## Rimklb (Beta-citrylglutamate synthase B), Mus musculus

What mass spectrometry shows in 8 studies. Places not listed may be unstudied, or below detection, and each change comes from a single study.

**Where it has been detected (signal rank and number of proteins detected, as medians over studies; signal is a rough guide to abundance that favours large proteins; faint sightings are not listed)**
late 2-cell embryo — no. 2600 of 5200 (2 studies, 2200 to 3000)
spermatocytes — no. 4700 of 7000 (1 study)

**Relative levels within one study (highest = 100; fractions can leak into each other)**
late 2-cell embryo 100, 8-cell embryo 78, late 1-cell embryo 77, 4-cell embryo 63, down to morula 45
fractions of neural stem cells: cytosol 100, whole 69, nucleus 47

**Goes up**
mouse embryonic stem cells (E14TG2a) differentiated towards epiblast-like cells; 24 h of epiblast-like cell induction vs untreated: 2.6-fold (n=4)
oocytes isolated from mouse ovaries; postnatal day 5 vs day 2: 2.5-fold (n=6)

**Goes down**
cultured early preimplantation embryos of mice; cycloheximide (12 h) vs untreated (12 h): quantified only in Control 12 h (n=2)
mouse oocytes and preimplantation embryos; morula vs 8-cell embryo: 1.8-fold (n=3)
oocytes isolated from mouse ovaries; postnatal day 15 vs day 10: 1.6-fold (n=6)
sorted male germ cells from mouse testis; zygotene vs leptotene spermatocytes: 3.6-fold (n=3)
testes of postnatal day 14 mice; Stra8-Cre Rnu11 (U11 snRNA) knockout vs control: 1.6-fold (n=3)

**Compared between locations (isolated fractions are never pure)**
mouse neural stem cells; nucleus vs cytosol: 2.2-fold lower (n=4)

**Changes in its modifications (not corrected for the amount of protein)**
S228 phosphorylation (Q80WS1): mouse mammary tumour cells with a conditional p38a (Mapk14) allele, SILAC-labelled cultures, phosphopeptide-enriched; p38a deletion (4-hydroxytamoxifen) vs ethanol vehicle: 7.8-fold higher (n=7)